## ATP-binding cassette sub-family A member 9 (Abca9), Mus musculus

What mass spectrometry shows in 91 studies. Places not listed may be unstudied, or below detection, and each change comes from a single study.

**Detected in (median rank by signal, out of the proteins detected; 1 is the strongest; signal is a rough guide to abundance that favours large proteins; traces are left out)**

• podocytes	rank 400 of 3500 (1 study)
• dorsal root ganglion macrophages	rank 410 of 1900 (1 study)
• kidney glomerulus	rank 1000 of 8800 (1 study)
• microglia	rank 850 of 6100 (8 studies, middle half 500 to 1400)
• peritoneal macrophages	rank 1100 of 6800 (1 study)
• peritoneal exudate cells	rank 1100 of 4700 (1 study)
• peritoneal mast cells	rank 1400 of 4700 (1 study)
• cerebral microvessels	rank 1000 of 2300 (1 study)
• glomerulus	rank 1600 of 5200 (4 studies, 1500 to 3000)
• glomeruli	rank 2200 of 9700 (1 study)
• right ventricle	rank 1600 of 4900 (1 study)
• mesangial cells	rank 1400 of 3500 (1 study)
• forebrain	rank 2200 of 7600 (1 study)
• dorsal root ganglion	rank 2200 of 7900 (3 studies, 1300 to 2800)
• subcutaneous white adipose tissue	rank 2000 of 6100 (3 studies, 1800 to 2900)
• circle of Willis	rank 1600 of 4000 (1 study)
• tendon	rank 1500 of 3600 (1 study)
• preosteoclasts	rank 1900 of 5600 (1 study)
• superior mesenteric artery	rank 1300 of 2400 (1 study)
• diaphragm	rank 2300 of 6100 (1 study)
• muscle-tendon junction	rank 1700 of 3400 (1 study)
• sciatic nerve	rank 2400 of 6400 (5 studies, 1200 to 2500)
• cortical GFP-negative cells	rank 1900 of 3900 (2 studies, 1400 to 2300)
• inhibitory forebrain neurons	rank 1900 of 3800 (1 study)
• thoracic aorta	rank 2800 of 7900 (1 study)
• subcutaneous adipose tissue	rank 3000 of 8700 (1 study)
• heart	rank 2400 of 5000 (4 studies, 1700 to 4600)
• visceral adipose tissue	rank 3200 of 8700 (1 study)
• cultured microglia	rank 3000 of 7000 (1 study)
• spinal cord macrophages	rank 3300 of 8400 (1 study)
• peripheral nerve	rank 2000 of 2900 (1 study)
• heart left ventricle	rank 2600 of 5000 (1 study)
• aorta	rank 2600 of 4800 (1 study)
• BMA3.1A7 cells	rank 2800 of 5500 (1 study)
• cardiomyocytes	rank 2900 of 5500 (1 study)
• gonadal adipose tissue	rank 3200 of 6400 (1 study)
• cortical astrocytes	rank 3200 of 6500 (1 study)
• brain	rank 3900 of 9400 (3 studies, 2900 to 4800)
• ovary	rank 3400 of 6900 (2 studies, 2500 to 4300)
• kidney	rank 3600 of 7100 (2 studies, 2300 to 4900)
• brain endothelial cells	rank 3400 of 6400 (2 studies, 2900 to 3900)
• right atrium	rank 3200 of 5500 (2 studies, 2800 to 3600)
• immortalized macrophages	rank 3100 of 4900 (1 study)
• large intestine	rank 3700 of 7300 (1 study)
• splenic red pulp macrophages	rank 3500 of 6400 (1 study)
• spinal cord	rank 3700 of 6900 (1 study)
• skin fibroblasts	rank 3300 of 5400 (1 study)
• brown adipose tissue	rank 4100 of 7900 (1 study)
• cerebral cortex	rank 4000 of 7000 (3 studies, 3300 to 4300)
• cancer-associated fibroblasts	rank 3600 of 5500 (1 study)
• adipose tissue	rank 3900 of 6500 (1 study)
• lung	rank 4500 of 8500 (4 studies, 4100 to 4800)
• spleen	rank 4400 of 8100 (5 studies, 2500 to 5700)
• skeletal muscle	rank 4300 of 7500 (2 studies, 3500 to 5200)
• epididymal white adipose tissue	rank 4200 of 6700 (2 studies, 4200 to 4300)
• hippocampus	rank 4500 of 7300 (2 studies, 4200 to 4800)
• gonadal white adipocytes	rank 4600 of 7600 (1 study)
• thalamus	rank 5100 of 8800 (1 study)
• stomach	rank 4900 of 7700 (3 studies, 3600 to 5500)
• lung fibroblasts	rank 4800 of 7100 (1 study)
• pancreas	rank 5100 of 7900 (1 study)
• mammary xenograft tumor (Homo sapiens with Mus musculus)	rank 5300 of 8300 (1 study)
• fibroblasts	rank 5500 of 7900 (1 study)
• striatum	rank 5800 of 8800 (1 study)

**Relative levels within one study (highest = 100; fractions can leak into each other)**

• microglia 100, cultured microglia 23, BV-2 cells 2
• subcutaneous white adipose tissue 100, liver 69, spleen 61, gonadal adipose tissue 50, down to brain 21
• sciatic nerve 100, dorsal root ganglion 78, paw skin 34, dorsal spinal cord 11

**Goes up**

• heart tissue of mice | heterozygous Chchd10 mutant knock-in vs wild type | 1.7× (n=4)
• kidney of C57BL/6J mice | 4 weeks vs 1 week of age | 2.9× (n=10)
• liver of male C57BL/6 mice | CCl4 vs olive oil control | 1.4× (n=3)
• right ventricle of mice | Pkp2 conditional knockout vs control | 1.3× (n=5)
• back skin of mice | old vs young | 1.4× (n=4)
• spleen of C57BL/6J mice | 4 weeks vs 1 week of age | 2.6× (n=10)
• spleen of C57BL/6J mice | 8 weeks vs 4 weeks of age | 1.6× (n=10)

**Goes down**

• adipocyte-derived extracellular vesicles from epididymal white adipose tissue of male C57BL/6J mice, isolated by ultracentrifugation | obese vs lean mice, ultracentrifugation-isolated AdEVs | 2.1× (n=4)
• membrane fraction of bone marrow cells from INR leukemic mice cultured ex vivo | methyl beta-cyclodextrin (24 h) vs vehicle | 1.8× (n=3)
• decellularized extracellular matrix of colon from mice | DSS colitis day 10 vs healthy | 2× (n=5)
• immortalized mouse macrophages (wild type) | LPS (24 h) vs untreated | 5.3× (n=3)
• immortalized mouse macrophages with CRISPR MARCKS knockout | LPS (24 h) vs untreated, in MARCKS knockout cells | 3.3× (n=3)
• isolated glomeruli of mice | anti-THSD7A IgG vs control IgG, in wild-type mice | 1.5× (n=7)
• CD11b-positive microglia isolated from cerebrum of mice | APP NL-G-F knock-in vs wild type, 12 months old | 1.9× (n=3)
• preosteoclasts derived from mouse bone marrow cells cultured with M-CSF | RANKL vs no RANKL, both with M-CSF and arginine | 1.7× (n=4)
• subcutaneous white adipose tissue of male C57BL/6J mice | cold (5 °C) vs thermoneutral (30 °C), 3 weeks | 1.6× (n=5)

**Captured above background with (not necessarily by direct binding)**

• biotin-phenol proximity-labeled streptavidin pull-downs from AAV-infected primary mouse cortical neurons | APEX2-CDK3 proximity labeling vs control AAV | quantified only in APEX2-CDK3 (n=3)
• biotinylated proteins captured from hippocampal CA1 pyramidal neurons of mice | PSD95 intrabody-TurboID vs control TurboID | 4.3× (n=4)

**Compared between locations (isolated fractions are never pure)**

• Mus musculus | brain capillary fraction vs whole brain lysate | 7.5× higher (n=4)
• Mus musculus | isolated brain endothelial cells vs full brain tissue | 9.5× higher (n=4)
• Mus musculus | GFP-positive interneurons vs GFP-negative cells, both from sham mice | 3.5× lower (n=6)
• Mus musculus | GFP-positive interneurons vs GFP-negative cells, both sham | 3.4× lower (n=6)
• Mus musculus | dorsal spinal cord vs dorsal root ganglia | 6.9× lower (n=6)
• Mus musculus | kidney vs brain | 1.4× higher (n=2)
• Mus musculus | sorted mast cells vs total peritoneal exudate cells | 2.3× lower (n=6)
• Mus musculus | podocytes vs endothelial cells | 36× higher (n=5)